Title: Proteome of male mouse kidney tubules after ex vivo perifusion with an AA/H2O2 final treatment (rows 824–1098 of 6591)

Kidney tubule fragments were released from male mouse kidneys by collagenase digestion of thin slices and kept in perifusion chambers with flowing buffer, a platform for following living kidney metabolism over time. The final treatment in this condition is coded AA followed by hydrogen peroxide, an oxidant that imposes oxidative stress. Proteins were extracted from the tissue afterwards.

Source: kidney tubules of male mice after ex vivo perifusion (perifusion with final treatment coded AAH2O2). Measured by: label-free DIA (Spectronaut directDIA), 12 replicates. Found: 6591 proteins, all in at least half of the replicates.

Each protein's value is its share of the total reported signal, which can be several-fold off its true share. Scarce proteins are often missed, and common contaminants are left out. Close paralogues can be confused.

Lysosome-associated membrane glycoprotein 1 (Lamp1): 0.017%; Arylsulfatase B (Arsb): 0.016%; V-type proton ATPase subunit G 3 (Atp6v1g3): 0.016%; Small ribosomal subunit protein eS27-like (Rps27l): 0.016%; Large ribosomal subunit protein eL36 (Rpl36): 0.016%; NAD(P)H oxidoreductase RTN4IP1, mitochondrial (Rtn4ip1): 0.016%; Rho GDP-dissociation inhibitor 1 (Arhgdia): 0.016%; Heterogeneous nuclear ribonucleoprotein M (Hnrnpm): 0.016%; Alpha-soluble NSF attachment protein (Napa): 0.016%; Protein LYRIC (Mtdh): 0.016%; Growth arrest-specific protein 2 (Gas2): 0.016%; Coenzyme Q10A (Coq10a): 0.016%; Peptidyl-prolyl cis-trans isomerase FKBP5 (Fkbp5): 0.016%; Aspartate--tRNA ligase, cytoplasmic (Dars1): 0.016%; Bifunctional 3'-phosphoadenosine 5'-phosphosulfate synthase 2 (Papss2): 0.016%; Transcriptional activator protein Pur-alpha (Pura): 0.016%; Pyridine nucleotide-disulfide oxidoreductase domain-containing protein 2 (Pyroxd2): 0.016%; Echinoderm microtubule-associated protein-like 2 (Eml2): 0.016%; Gephyrin (Gphn): 0.016%; Acyl-coenzyme A amino acid N-acyltransferase 2 (Acnat2): 0.016%; Glutamate--cysteine ligase regulatory subunit (Gclm): 0.016%.
Peptidyl-prolyl cis-trans isomerase FKBP1A (Fkbp1a): 0.016%; Delta(14)-sterol reductase LBR (Lbr): 0.016%; GTPase NRas (Nras): 0.016%; Xaa-Pro dipeptidase (Pepd): 0.016%; KH domain-containing, RNA-binding, signal transduction-associated protein 1 (Khdrbs1): 0.016%; Deaminated glutathione amidase (Nit1): 0.016%; Mitochondrial inner membrane protein OXA1L (Oxa1l): 0.016%; Eukaryotic translation initiation factor 2 subunit 1 (Eif2s1): 0.016%; Phenylalanine--tRNA ligase beta subunit (Farsb): 0.016%; Aflatoxin B1 aldehyde reductase member 2 (Akr7a2): 0.016%; Flotillin-1 (Flot1): 0.016%; Cell cycle control protein 50A (Tmem30a): 0.016%; NAD kinase 2, mitochondrial (Nadk2): 0.016%; Collagen, type VI, alpha 3 (Col6a3): 0.016%; V-type proton ATPase subunit F (Atp6v1f): 0.016%; Ubiquitin-like modifier-activating enzyme 1 (Uba1): 0.016%; Protein disulfide-isomerase A4 (Pdia4): 0.016%; Proteasome subunit alpha type-7 (Psma7): 0.016%; UMP-CMP kinase (Cmpk1): 0.016%; Lamin-B2 (Lmnb2): 0.015%; Cytoplasmic dynein 1 light intermediate chain 1 (Dync1li1): 0.015%.
ATP-dependent Clp protease proteolytic subunit, mitochondrial (Clpp): 0.015%; Aminomethyltransferase, mitochondrial (Amt): 0.015%; Phosphatidylinositol-3-phosphatase SAC1 (Sacm1l): 0.015%; Heterogeneous nuclear ribonucleoproteins C1/C2 (Hnrnpc): 0.015%; N-acetyltransferase 8F1 (Nat8f1): 0.015%; Regulator of microtubule dynamics protein 1 (Rmdn1): 0.015%; Stomatin-like protein 2, mitochondrial (Stoml2): 0.015%; Large ribosomal subunit protein bL17m (Mrpl17): 0.015%; Enoyl-CoA hydratase domain-containing protein 3, mitochondrial (Echdc3): 0.015%; Histone H1.1 (H1-1): 0.015%; PALM2-AKAP2 fusion protein (Pakap): 0.015%; Carbonic anhydrase 15 (Ca15): 0.015%; Zinc finger C2HC domain-containing protein 1A (Zc2hc1a): 0.015%; Nucleoside diphosphate kinase 3 (Nme3): 0.015%; Mitochondrial glutamate carrier 1 (Slc25a22): 0.015%; NAD(P)H-hydrate epimerase (Naxe): 0.015%; Pyridoxal kinase (Pdxk): 0.015%; Catenin delta-1 (Ctnnd1): 0.015%; Annexin A4 (Anxa4): 0.015%; 2-Hydroxyacid oxidase 2 (Hao2): 0.015%; 6-phosphogluconate dehydrogenase, decarboxylating (Pgd): 0.015%.
Small ribosomal subunit protein uS14 (Rps29): 0.015%; Phospholipid transfer protein C2CD2L (C2cd2l): 0.015%; Keratin, type I cytoskeletal 18 (Krt18): 0.015%; UTP--glucose-1-phosphate uridylyltransferase (Ugp2): 0.015%; Actin-related protein 2/3 complex subunit 5 (Arpc5): 0.015%; Collagen alpha-2(I) chain (Col1a2): 0.015%; GDH/6PGL endoplasmic bifunctional protein (H6pd): 0.015%; NAD(P)H dehydrogenase [quinone] 1 (Nqo1): 0.015%; Large ribosomal subunit protein uL24 (Rpl26): 0.015%; Importin subunit beta-1 (Kpnb1): 0.015%; Small ribosomal subunit protein uS5 (Rps2): 0.015%; Large ribosomal subunit protein uL5 (Rpl11): 0.015%; Peroxisomal carnitine O-octanoyltransferase (Crot): 0.015%; Phospholipid-transporting ATPase IA (Atp8a1): 0.015%; Cytochrome c oxidase assembly protein COX20, mitochondrial (Cox20): 0.015%; Programmed cell death protein 10 (Pdcd10): 0.015%; Acetyl-CoA acetyltransferase, cytosolic (Acat2): 0.015%; Acidic leucine-rich nuclear phosphoprotein 32 family member A (Anp32a): 0.015%; Mitochondrial import receptor subunit TOM40B (Tomm40l): 0.015%; Disks large homolog 1 (Dlg1): 0.015%; Heterogeneous nuclear ribonucleoprotein H2 (Hnrnph2): 0.015%.
D-dopachrome decarboxylase (Ddt): 0.014%; Neuroplastin (Nptn): 0.014%; UDP-glucose 6-dehydrogenase (Ugdh): 0.014%; Phenylalanine--tRNA ligase alpha subunit (Farsa): 0.014%; Guanine nucleotide-binding protein G(q) subunit alpha (Gnaq): 0.014%; 26S proteasome non-ATPase regulatory subunit 13 (Psmd13): 0.014%; AP-2 complex subunit beta (Ap2b1): 0.014%; Solute carrier family 37 (Glucose-6-phosphate transporter), member 4 (Slc37a4): 0.014%; Haloacid dehalogenase-like hydrolase domain-containing protein 3 (Hdhd3): 0.014%; Acyl-CoA-binding domain-containing protein 5 (Acbd5): 0.014%; Small ribosomal subunit protein uS12 (Rps23): 0.014%; Filamin-A (Flna): 0.014%; UV excision repair protein RAD23 homolog B (Rad23b): 0.014%; Catenin beta-1 (Ctnnb1): 0.014%; Protein 4.1 (Epb41): 0.014%; Transmembrane emp24 domain-containing protein 4 (Tmed4): 0.014%; Proteasome subunit alpha type-4 (Psma4): 0.014%; AP-1 complex subunit beta-1 (Ap1b1): 0.014%; TFG protein (Tfg): 0.014%; Predicted gene, EG434674 (Slc22a28): 0.014%; PDZ domain-containing protein GIPC2 (Gipc2): 0.014%.
Mitochondrial import receptor subunit TOM5 homolog (Tomm5): 0.014%; Large ribosomal subunit protein eL27 (Rpl27): 0.014%; Protein FAM117B (Fam117b): 0.014%, found in 9 of 12; SH3 domain-binding glutamic acid-rich-like protein 3 (Sh3bgrl3): 0.014%; Glyoxalase domain-containing protein 4 (Glod4): 0.014%; Large ribosomal subunit protein uL11 (Rpl12): 0.014%; Voltage-gated monoatomic cation channel TMEM109 (Tmem109): 0.014%; Amine oxidase [flavin-containing] A (Maoa): 0.014%; Endoplasmic reticulum resident protein 29 (Erp29): 0.014%; Methionine-R-sulfoxide reductase B2, mitochondrial (Msrb2): 0.014%; Pleckstrin homology domain-containing family A member 6 (Plekha6): 0.014%; Proteolipid protein 2 (Plp2): 0.014%; Eukaryotic translation initiation factor 3 subunit A (Eif3a): 0.014%; Complement component 1 Q subcomponent-binding protein, mitochondrial (C1qbp): 0.014%; Vesicle-associated membrane protein 8 (Vamp8): 0.014%; DnaJ homolog subfamily A member 3, mitochondrial (Dnaja3): 0.014%; Calbindin (Calb1): 0.014%; ATP-dependent (S)-NAD(P)H-hydrate dehydratase (Naxd): 0.014%; ATP synthase peripheral stalk subunit F6, mitochondrial (Atp5pf): 0.013%; Endoplasmin (Hsp90b1): 0.013%; Evolutionarily conserved signaling intermediate in Toll pathway, mitochondrial (Ecsit): 0.013%.
Glutathione S-transferase kappa 1 (Gstk1): 0.013%; NADH dehydrogenase [ubiquinone] iron-sulfur protein 2, mitochondrial (Ndufs2): 0.013%; Acetoacetyl-CoA synthetase (Aacs): 0.013%; NSFL1 cofactor p47 (Nsfl1c): 0.013%; Coiled-coil domain-containing protein 90B, mitochondrial (Ccdc90b): 0.013%; Iron-sulfur clusters transporter ABCB7, mitochondrial (Abcb7): 0.013%; Acyl-coenzyme A synthetase ACSM1, mitochondrial (Acsm1): 0.013%; NADH dehydrogenase [ubiquinone] 1 beta subcomplex subunit 6 (Ndufb6): 0.013%; Serine/threonine-protein phosphatase PP1-beta catalytic subunit (Ppp1cb): 0.013%; MICOS complex subunit Mic25 (Chchd6): 0.013%; Nicotinamide phosphoribosyltransferase (Nampt): 0.013%; ELAV-like protein 1 (Elavl1): 0.013%; Microtubule-associated protein RP/EB family member 2 (Mapre2): 0.013%; Elongation factor 1-gamma (Eef1g): 0.013%; Disintegrin and metalloproteinase domain-containing protein 10 (Adam10): 0.013%; Very-long-chain 3-oxoacyl-CoA reductase (Hsd17b12): 0.013%; Thioredoxin-related transmembrane protein 1 (Tmx1): 0.013%; Pre-mRNA-processing factor 19 (Prpf19): 0.013%; T-complex protein 1 subunit eta (Cct7): 0.013%; Serine/arginine-rich splicing factor 1 (Srsf1): 0.013%; Large ribosomal subunit protein uL11m (Mrpl11): 0.013%.
26S proteasome non-ATPase regulatory subunit 2 (Psmd2): 0.013%; Protein transport protein Sec61 subunit alpha isoform 1 (Sec61a1): 0.013%; Intersectin-2 (Itsn2): 0.013%; Methylmalonic aciduria type A homolog, mitochondrial (Mmaa): 0.013%; Charged multivesicular body protein 4b (Chmp4b): 0.013%; Aspartate dehydrogenase domain-containing protein (Aspdh): 0.013%; Dimethylglycine dehydrogenase, mitochondrial (Dmgdh): 0.013%; Cation-dependent mannose-6-phosphate receptor (M6pr): 0.013%; Atypical kinase COQ8A, mitochondrial (Coq8a): 0.013%; S-phase kinase-associated protein 1 (Skp1): 0.013%; L-threonine aldolase (Tha1): 0.013%; Unconventional myosin-Id (Myo1d): 0.013%; Integrator complex subunit 6-like (Ints6l): 0.013%; Mitochondrial disaggregase (Clpb): 0.013%; Transmembrane protein 19 (Tmem19): 0.013%; Acetyl-coenzyme A synthetase, cytoplasmic (Acss2): 0.013%; ER membrane protein complex subunit 1 (Emc1): 0.013%; Mitochondrial import inner membrane translocase subunit Tim10 (Timm10): 0.013%; Ubiquinone biosynthesis protein COQ4 homolog, mitochondrial (Coq4): 0.013%; Caprin-1 (Caprin1): 0.013%; 26S proteasome regulatory subunit 4 (Psmc1): 0.013%.
eIF5-mimic protein 2 (Bzw1): 0.013%; Gamma-adducin (Add3): 0.013%; Carnitine O-palmitoyltransferase 1, muscle isoform (Cpt1b): 0.013%; Heterogeneous nuclear ribonucleoprotein K (Hnrnpk): 0.013%; ATPase GET3 (Get3): 0.013%; Iron-sulfur cluster assembly 1 homolog, mitochondrial (Isca1): 0.013%; Small ribosomal subunit protein mS22 (Mrps22): 0.013%; Heterogeneous nuclear ribonucleoprotein F (Hnrnpf): 0.013%; Flavin-containing monooxygenase 1 (Fmo1): 0.013%; Glycosylated lysosomal membrane protein (Glmp): 0.013%, found in 11 of 12; Inositol monophosphatase 1 (Impa1): 0.013%; Dynactin subunit 2 (Dctn2): 0.013%; RNA-splicing ligase RtcB homolog (Rtcb): 0.013%; Dolichyl-diphosphooligosaccharide--protein glycosyltransferase subunit STT3A (Stt3a): 0.013%; Ras-related protein R-Ras (Rras): 0.013%; Protein ERGIC-53 (Lman1): 0.013%; Protein mago nashi homolog (Magoh): 0.013%; Syntaxin-7 (Stx7): 0.013%; Beta-galactosidase (Glb1): 0.013%; G-protein coupled receptor family C group 5 member C (Gprc5c): 0.013%; 26S proteasome non-ATPase regulatory subunit 6 (Psmd6): 0.012%.
Cysteine and glycine-rich protein 1 (Csrp1): 0.012%; Galectin-1 (Lgals1): 0.012%; Aldo-keto reductase family 1, member C19 (Akr1c19): 0.012%; Ubiquitin-conjugating enzyme E2 N (Ube2n): 0.012%; Dipeptidyl peptidase 2 (Dpp7): 0.012%; Vacuolar protein sorting-associated protein 35 (Vps35): 0.012%; Elongin-B (Elob): 0.012%; Syntaxin-binding protein 2 (Stxbp2): 0.012%; Elongation factor 1-delta (Eef1d): 0.012%; Beta-1,3-galactosyl-O-glycosyl-glycoprotein beta-1,6-N-acetylglucosaminyltransferase (Gcnt1): 0.012%; Proteasome subunit beta type-7 (Psmb7): 0.012%; ATP-dependent RNA helicase DDX3X (Ddx3x): 0.012%; Tropomyosin alpha-1 chain (Tpm1): 0.012%; NADP-dependent malic enzyme, mitochondrial (Me3): 0.012%; Protein FAM162A (Fam162a): 0.012%; 26S proteasome regulatory subunit 7 (Psmc2): 0.012%; Phosphatidylinositol 5-phosphate 4-kinase type-2 gamma (Pip4k2c): 0.012%; Tubulin-specific chaperone A (Tbca): 0.012%; Mitochondrial-processing peptidase subunit alpha (Pmpca): 0.012%; Choline-phosphate cytidylyltransferase A (Pcyt1a): 0.012%; Mitochondrial calcium uniporter regulator 1 (Mcur1): 0.012%.
Iron-sulfur cluster co-chaperone protein HscB (Hscb): 0.012%; 5-oxoprolinase (Oplah): 0.012%; Carnitine O-acetyltransferase (Crat): 0.012%; Proliferation-associated protein 2G4 (Pa2g4): 0.012%; Ras-related protein Rab-6A (Rab6a): 0.012%; 26S proteasome regulatory subunit 6A (Psmc3): 0.012%; Eukaryotic peptide chain release factor GTP-binding subunit ERF3A (Gspt1): 0.012%; Mannose-P-dolichol utilization defect 1 protein (Mpdu1): 0.012%; NADH dehydrogenase [ubiquinone] 1 alpha subcomplex subunit 11 (Ndufa11): 0.012%; Glia maturation factor beta (Gmfb): 0.012%; ADP-ribosylation factor-like protein 8A (Arl8a): 0.012%; Collagen alpha-1(I) chain (Col1a1): 0.012%; Junctional adhesion molecule A (F11r): 0.012%; Proton-coupled zinc antiporter SLC30A9, mitochondrial (Slc30a9): 0.012%; Peroxiredoxin-like 2A (Prxl2a): 0.012%; Dolichyl-diphosphooligosaccharide--protein glycosyltransferase 48 kDa subunit (Ddost): 0.012%; Hydroxyacid-oxoacid transhydrogenase, mitochondrial (Adhfe1): 0.012%; Large ribosomal subunit protein uL24m (Mrpl24): 0.012%; Heterochromatin protein 1-binding protein 3 (Hp1bp3): 0.012%; Large ribosomal subunit protein eL24 (Rpl24): 0.012%; Arsenite methyltransferase (As3mt): 0.012%.
NADPH:adrenodoxin oxidoreductase, mitochondrial (Fdxr): 0.012%; Acetyl-coenzyme A thioesterase (Acot12): 0.012%; NADH dehydrogenase [ubiquinone] 1 alpha subcomplex assembly factor 4 (Ndufaf4): 0.012%; Enoyl-CoA delta isomerase 1, mitochondrial (Eci1): 0.012%; Programmed cell death 6-interacting protein (Pdcd6ip): 0.012%; Solute carrier family 25 member 16 (Slc25a16): 0.012%; Far upstream element-binding protein 2 (Khsrp): 0.012%; Plasma membrane calcium-transporting ATPase 1 (Atp2b1): 0.012%; Immunity-related GTPase family M protein 1 (Irgm1): 0.012%; Sterol 26-hydroxylase, mitochondrial (Cyp27a1): 0.012%; Glutathione S-transferase P 1 (Gstp1): 0.012%; Serine hydrolase-like protein (Serhl): 0.012%; Galactose mutarotase (Galm): 0.012%; Cingulin-like protein 1 (Cgnl1): 0.012%; Proteasome subunit beta type-4 (Psmb4): 0.012%; Peptidyl-prolyl cis-trans isomerase FKBP8 (Fkbp8): 0.012%; Tetraspanin-8 (Tspan8): 0.012%; Stalled ribosome sensor GCN1 (Gcn1): 0.011%; Annexin A11 (Anxa11): 0.011%; Barttin (Bsnd): 0.011%; Sulfate anion transporter 1 (Slc26a1): 0.011%.
EH domain-containing protein 3 (Ehd3): 0.011%; N-fatty-acyl-amino acid synthase/hydrolase PM20D1 (Pm20d1): 0.011%; Dolichyl-diphosphooligosaccharide--protein glycosyltransferase subunit STT3B (Stt3b): 0.011%; Acyl-coenzyme A thioesterase 8 (Acot8): 0.011%; Rab11 family-interacting protein 3 (Rab11fip3): 0.011%; Large ribosomal subunit protein bL28m (Mrpl28): 0.011%; NEDD8-conjugating enzyme Ubc12 (Ube2m): 0.011%; Solute carrier family 22 member 6 (Slc22a6): 0.011%; Na(+)/dicarboxylate cotransporter 3 (Slc13a3): 0.011%; Peroxisomal acyl-coenzyme A oxidase 2 (Acox2): 0.011%; Ras-related protein Ral-A (Rala): 0.011%; 1,5-anhydro-D-fructose reductase (Akr1e2): 0.011%; Acyl-coenzyme A synthetase ACSM5, mitochondrial (Acsm5): 0.011%; NADH dehydrogenase [ubiquinone] flavoprotein 2, mitochondrial (Ndufv2): 0.011%; Large ribosomal subunit protein eL20 (Rpl18a): 0.011%; Ras GTPase-activating-like protein IQGAP2 (Iqgap2): 0.011%; Glutathione reductase, mitochondrial (Gsr): 0.011%; Serine/threonine-protein phosphatase PP1-alpha catalytic subunit (Ppp1ca): 0.011%; Serine/arginine-rich splicing factor 5 (Srsf5): 0.011%; 26S proteasome non-ATPase regulatory subunit 7 (Psmd7): 0.011%; Small nuclear ribonucleoprotein Sm D2 (Snrpd2): 0.011%.
Solute carrier family 17 (sodium phosphate), member 3 (Slc17a3): 0.011%; Stress-induced-phosphoprotein 1 (Stip1): 0.011%.